Dnmt1 (DNA (cytosine-5)-methyltransferase 1), Mus musculus (entries 1 to 221 of 442)

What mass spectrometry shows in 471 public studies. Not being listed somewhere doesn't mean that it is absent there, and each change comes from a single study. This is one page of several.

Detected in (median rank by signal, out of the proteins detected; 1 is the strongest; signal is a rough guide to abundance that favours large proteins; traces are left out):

* late 1-cell embryo | rank 7 of 5200 (2 studies, 5 to 9)
* late 2-cell embryo | rank 7 of 5200 (2 studies, 6 to 8)
* MII oocytes | rank 10 of 3800 (4 studies, 5 to 45)
* 4-cell embryo | rank 8 of 1700 (4 studies, 6 to 35)
* 8-cell embryo | rank 8 of 1900 (4 studies, 4 to 30)
* morula | rank 12 of 2400 (4 studies, 7 to 430)
* 1-cell embryo | rank 12 of 2000 (2 studies, 11 to 12)
* metaphase II oocytes | rank 11 of 1600 (1 study)
* blastocyst | rank 18 of 4200 (5 studies, 13 to 3000)
* 2-cell embryo | rank 12 of 1800 (2 studies, 8 to 16)
* germinal vesicle oocytes | rank 20 of 3800 (2 studies, 13 to 27)
* oocytes | rank 16 of 2000 (7 studies, 7 to 53)
* full-grown oocytes | rank 28 of 3200 (2 studies, 17 to 39)
* NSC-34 cells | rank 48 of 6300 (1 study)
* oocytes and preimplantation embryos | rank 44 of 2600 (1 study)
* Th2 cells | rank 78 of 7200 (2 studies, 34 to 120)
* B16-F10 cells | rank 83 of 7400 (1 study)
* activated CD4+ T cells | rank 70 of 4600 (2 studies, 46 to 93)
* lymph node T cells | rank 90 of 7000 (1 study)
* MH22a cells | rank 94 of 6300 (1 study)
* bone marrow pro/pre-B cells | rank 81 of 4200 (1 study)
* N9 microglia | rank 100 of 6300 (1 study)
* blood progenitor cells | rank 140 of 8300 (1 study)
* embryo head | rank 140 of 7400 (1 study)
* muscle satellite cells | rank 87 of 2700 (1 study)
* ML-1 cells | rank 150 of 7000 (1 study)
* embryo | rank 160 of 5400 (2 studies, 3 to 320)
* spermatogonia | rank 170 of 5900 (2 studies, 85 to 260)
* T-cell blasts | rank 160 of 4100 (1 study)
* bone marrow inflammatory monocytes | rank 210 of 6700 (1 study)
* retinal progenitor cells | rank 180 of 4700 (1 study)
* KP-1 cells | rank 160 of 3600 (1 study)
* AML cells | rank 200 of 5600 (1 study)
* cytotoxic T cells | rank 240 of 6600 (5 studies, 210 to 300)
* bone marrow monocytes | rank 190 of 4100 (1 study)
* spermatocytes | rank 250 of 7000 (1 study)
* anterior presomitic mesoderm | rank 270 of 7500 (1 study)
* head | rank 250 of 5800 (1 study)
* MutuDC cells | rank 270 of 6400 (1 study)
* preCFU-E bone marrow progenitors | rank 230 of 4400 (1 study)
* posterior presomitic mesoderm | rank 300 of 7400 (1 study)
* spinal cord neural stem cells | rank 260 of 5400 (1 study)
* induced regulatory T cells | rank 220 of 3800 (1 study)
* KPK cells | rank 220 of 3700 (1 study)
* preMegE bone marrow progenitors | rank 240 of 4200 (1 study)
* somites | rank 340 of 7500 (1 study)
* E0771 cells | rank 310 of 6000 (1 study)
* neocortex | rank 320 of 5100 (1 study)
* Hoxb8-FL cells | rank 250 of 2600 (1 study)
* cortical neurons (Mus musculus with West Nile virus) | rank 340 of 4800 (1 study)
* Ba/F3 cells | rank 360 of 4900 (3 studies, 160 to 370)
* LLC cells | rank 420 of 5500 (1 study)
* Hepa 1-6 cells | rank 540 of 7800 (1 study)
* thymus | rank 550 of 7900 (2 studies, 470 to 620)
* CLU177 cells | rank 400 of 4100 (1 study)
* J774A.1 cells | rank 370 of 3200 (2 studies, 160 to 570)
* colon epithelium (Mus musculus with Citrobacter rodentium) | rank 540 of 6300 (1 study)
* B16 cells | rank 540 of 5600 (1 study)
* pancreatic cancer organoids | rank 520 of 5100 (1 study)
* pancreatic epithelial cells | rank 540 of 5400 (1 study)
* fibroblasts | rank 620 of 6400 (2 studies, 310 to 930)
* CD4+ T cells | rank 630 of 6600 (8 studies, middle half 500 to 860)
* lung tumor-derived cells | rank 340 of 1800 (1 study)
* activated B cells | rank 710 of 7800 (2 studies, 420 to 1000)
* T cells | rank 570 of 5100 (4 studies, 100 to 830)
* CD8+ T cells | rank 660 of 6500 (14 studies, middle half 560 to 840)
* bone marrow neutrophils | rank 500 of 3700 (4 studies, 240 to 1100)
* leukemia stem cells | rank 640 of 6100 (2 studies, 630 to 660)
* LSK hematopoietic stem and progenitor cells | rank 320 of 1500 (1 study)
* lung adenocarcinoma cells | rank 620 of 5500 (1 study)
* Hoxb8 progenitor cells | rank 580 of 4800 (1 study)
* lung tumor | rank 590 of 5000 (2 studies, 97 to 1100)
* RAW264.7 cells (Mus musculus with Streptococcus suis) | rank 450 of 2800 (1 study)
* activated splenocytes | rank 600 of 5000 (1 study)
* spleen B cells | rank 650 of 5900 (2 studies, 590 to 710)
* naive CD4+ T cells | rank 510 of 3500 (4 studies, 200 to 920)
* MEF cells | rank 620 of 5100 (1 study)
* neuroblastoma tumor | rank 800 of 8200 (2 studies, 680 to 910)
* cortical astrocytes | rank 730 of 6500 (1 study)
* bone marrow | rank 600 of 4400 (4 studies, 440 to 820)
* MPC3 cells | rank 460 of 2500 (1 study)
* tail tendon | rank 460 of 2300 (1 study)
* J774A.1 cells (Mus musculus with Mycobacterium smegmatis) | rank 200 of 430 (1 study)
* pluripotent stem cells | rank 810 of 7000 (1 study)
* mini-oocytes | rank 760 of 6000 (1 study)
* fetal liver HSPCs | rank 610 of 3800 (1 study)
* Th17 cells | rank 690 of 4600 (2 studies, 560 to 830)
* embryonic stem cells | rank 730 of 4900 (26 studies, middle half 490 to 1000)
* neural stem cells | rank 660 of 4000 (3 studies, 550 to 680)
* B cells | rank 820 of 6000 (3 studies, 62 to 880)
* pelvis | rank 830 of 6100 (1 study)
* femur | rank 840 of 6200 (1 study)
* forearm bone | rank 860 of 6400 (1 study)
* gastruloids | rank 780 of 5000 (1 study)
* BMA3.1A7 cells | rank 830 of 5500 (1 study)
* dendritic cells | rank 260 of 560 (1 study)
* NIH-3T3 cells | rank 760 of 4600 (8 studies, middle half 580 to 980)
* spinal cord stem cell cultures | rank 790 of 4900 (1 study)
* tenocytes | rank 900 of 6200 (1 study)
* spleen | rank 980 of 7000 (10 studies, middle half 650 to 1800)
* colon epithelial cells | rank 890 of 5800 (4 studies, 380 to 2700)
* neural progenitor cells | rank 570 of 2400 (3 studies, 300 to 830)
* Neuro-2a cells | rank 990 of 6900 (3 studies, 490 to 4900)
* RAW264.7 cells | rank 850 of 5100 (4 studies, 630 to 920)
* naive CD8+ T cells | rank 820 of 4700 (2 studies, 590 to 1100)
* LM3 cells | rank 930 of 5800 (1 study)
* hepatoma cells | rank 1200 of 8600 (1 study)
* pre-B cells | rank 700 of 3000 (2 studies, 160 to 1300)
* blood myeloid cells | rank 1000 of 6000 (1 study)
* preosteoclasts | rank 980 of 5600 (1 study)
* CGR8 cells | rank 1000 of 6000 (1 study)
* lineage-negative bone marrow cells | rank 860 of 4000 (1 study)
* embryonic fibroblasts | rank 1000 of 5500 (23 studies, middle half 700 to 1400)
* hematopoietic stem cells | rank 530 of 1500 (3 studies, 360 to 610)
* IMG microglial cells | rank 1200 of 7700 (2 studies, 1100 to 1300)
* hematopoietic progenitor cells | rank 1100 of 6600 (1 study)
* BV-2 cells | rank 1100 of 6100 (4 studies, 500 to 2200)
* calvaria | rank 920 of 4600 (1 study)
* CT26 cells | rank 640 of 2100 (1 study)
* immortalized bone marrow-derived macrophages | rank 950 of 4400 (5 studies, 720 to 1700)
* intestinal organoids | rank 990 of 4600 (3 studies, 720 to 1000)
* immortalized macrophages | rank 870 of 3400 (2 studies, 390 to 1300)
* kidney medullary cells | rank 960 of 4200 (1 study)
* bone marrow stromal cells | rank 420 of 800 (1 study)
* primary myoblasts | rank 1100 of 5000 (2 studies, 750 to 1400)
* γδT17 cells | rank 1200 of 6100 (1 study)
* Pfa1 cells | rank 980 of 4100 (1 study)
* RIL-175 cells | rank 680 of 1900 (1 study)
* cortical projection neurons | rank 600 of 1400 (1 study)
* colon (Mus musculus with Citrobacter rodentium) | rank 1100 of 4700 (1 study)
* natural killer cells | rank 1100 of 4600 (2 studies, 820 to 1400)
* C2C12 cells | rank 1300 of 6100 (2 studies, 730 to 1900)
* MIN6 cells | rank 1300 of 5600 (2 studies, 850 to 1700)
* blood basophils | rank 1000 of 3700 (1 study)
* activated T cells | rank 820 of 2300 (1 study)
* muscle stem cells | rank 1500 of 6900 (1 study)
* bone marrow-derived macrophages | rank 1400 of 6100 (9 studies, middle half 660 to 2400)
* alveolar macrophages | rank 1100 of 4000 (1 study)
* cortical cultures | rank 940 of 2700 (2 studies, 520 to 1400)
* colon crypt stem cells | rank 750 of 1600 (1 study)
* ileum | rank 1500 of 6100 (1 study)
* inhibitory forebrain neurons | rank 1200 of 3800 (1 study)
* cardiac outflow tract | rank 1500 of 6200 (1 study)
* splenic CD4+ T cells | rank 790 of 1700 (1 study)
* cortical thymic epithelial cells | rank 1000 of 2900 (1 study)
* small cell lung cancer cells | rank 1500 of 5700 (1 study)
* glomeruli | rank 2000 of 9700 (1 study)
* NCU10K cells | rank 1200 of 3600 (1 study)
* dorsal root ganglion macrophages | rank 860 of 1900 (1 study)
* osteoclasts | rank 1200 of 3400 (1 study)
* spinal cord macrophages | rank 1800 of 8400 (1 study)
* Hoxb8-derived neutrophils | rank 1300 of 3900 (1 study)
* ovary | rank 1700 of 6900 (2 studies, 1300 to 2100)
* mIMCD-3 cells | rank 1500 of 5100 (2 studies, 390 to 2500)
* testis | rank 1800 of 7200 (5 studies, 1500 to 5100)
* cortical neurons | rank 1600 of 5800 (6 studies, 380 to 3600)
* macrophages | rank 1600 of 5500 (2 studies, 860 to 2300)
* mast cells | rank 1800 of 6600 (1 study)
* glomerular endothelial cells | rank 1400 of 4000 (1 study)
* AML12 cells | rank 1400 of 4100 (3 studies, 1400 to 1700)
* iKras PDAC cells | rank 1600 of 5100 (1 study)
* bEnd.3 cells | rank 1700 of 5300 (2 studies, 1300 to 2100)
* GT1-7 cells | rank 1500 of 3700 (1 study)
* Pfa1 embryonic fibroblasts | rank 1000 of 1900 (1 study)
* pericytes | rank 1700 of 5000 (1 study)
* embryonic cerebral cortex | rank 1900 of 6200 (2 studies, 1800 to 2000)
* colon | rank 2100 of 7500 (5 studies, 1100 to 3300)
* cortical cultures (Mus musculus with Human alphaherpesvirus 1) | rank 1600 of 4100 (1 study)
* proximal colon | rank 1900 of 5900 (1 study)
* jejunum | rank 1900 of 5400 (3 studies, 1400 to 2200)
* distal colon | rank 1900 of 6000 (1 study)
* pancreatic cancer cells | rank 2100 of 7100 (1 study)
* retina | rank 1700 of 4500 (9 studies, middle half 1500 to 2700)
* synovial fluid cells | rank 1500 of 3100 (1 study)
* marginal zone B cells | rank 1900 of 4900 (1 study)
* splenic marginal zone B cells | rank 1900 of 4900 (1 study)
* Hoxb8-derived macrophages | rank 2000 of 5100 (2 studies, 1900 to 2000)
* bone marrow-derived dendritic cells | rank 1600 of 3200 (1 study)
* TtT/GF cells | rank 1200 of 2000 (1 study)
* round spermatids | rank 2200 of 6100 (2 studies, 1700 to 2700)
* cancer-associated fibroblasts | rank 2100 of 5500 (1 study)
* neural retina | rank 2200 of 6200 (2 studies, 1800 to 2600)
* large intestine | rank 2400 of 7300 (1 study)
* small intestine | rank 2200 of 6000 (2 studies, 1400 to 3000)
* intestine | rank 2200 of 6000 (4 studies, 1100 to 3300)
* peritoneal exudate cells | rank 2000 of 4700 (1 study)
* paw skin | rank 2400 of 6900 (2 studies, 2300 to 2500)
* small intestine epithelium | rank 1900 of 4200 (2 studies, 1600 to 2200)
* kidney | rank 2600 of 7500 (4 studies, 1500 to 3100)
* lung neutrophils | rank 1900 of 4000 (2 studies, 1600 to 2200)
* forepaw | rank 1800 of 3500 (1 study)
* intestinal crypts | rank 1900 of 3800 (2 studies, 1000 to 2800)
* mesangial cells | rank 1900 of 3500 (1 study)
* mammary tumor cells | rank 1700 of 2800 (2 studies, 1600 to 1800)
* back skin | rank 1900 of 3600 (1 study)
* forebrain | rank 2800 of 7600 (1 study)
* stomach | rank 2800 of 7700 (3 studies, 2600 to 4700)
* heart | rank 2500 of 6200 (4 studies, 210 to 3000)
* forebrain excitatory neurons | rank 2200 of 4700 (1 study)
* microglia | rank 2800 of 7000 (5 studies, 650 to 4300)
* lung | rank 2600 of 6300 (15 studies, middle half 2100 to 3000)
* liver sinusoidal endothelial cells | rank 2700 of 6500 (1 study)
* peritoneal mast cells | rank 2300 of 4700 (1 study)
* skeletal muscle | rank 2800 of 6500 (3 studies, 2100 to 5000)
* cerebral cortex | rank 2900 of 6800 (3 studies, 1400 to 5500)
* cortical GFP-negative cells | rank 2400 of 4700 (1 study)
* subcutaneous white adipose tissue | rank 3000 of 7100 (2 studies, 2300 to 3800)
* kidney glomerulus | rank 3400 of 8800 (1 study)
* liver endothelial cells | rank 2300 of 4100 (1 study)
* epididymal white adipose tissue | rank 3000 of 6700 (2 studies, 2900 to 3000)
* Y1 cells | rank 2100 of 3400 (1 study)
* gastric epithelial cells | rank 2500 of 4400 (1 study)
* liver | rank 3100 of 6500 (21 studies, middle half 2600 to 3900)
* brain | rank 3300 of 7400 (9 studies, middle half 2900 to 3700)
* pancreatic islets | rank 3500 of 8500 (2 studies, 3100 to 3900)
* intestinal epithelial cells | rank 3300 of 7300 (1 study)
* Paneth cells | rank 2800 of 4600 (1 study)
* thalamus | rank 3900 of 8800 (1 study)
* striatum | rank 3500 of 7000 (2 studies)
* Paneth cells (Mus musculus with Salmonella enterica) | rank 2800 of 4600 (1 study)
* hippocampus | rank 3800 of 7700 (3 studies, 260 to 5000)